# PE 20:1_16:0

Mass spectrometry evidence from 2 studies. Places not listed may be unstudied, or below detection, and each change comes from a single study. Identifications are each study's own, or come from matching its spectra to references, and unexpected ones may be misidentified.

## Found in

- liver (Macaca fascicularis) [1 study]
- blood serum (Macaca fascicularis) [1 study]
- hepatic portal vein serum (Macaca fascicularis) [1 study]
- optic chiasm (Xenopus laevis) [1 study]
- optic tectum (Xenopus laevis) [1 study]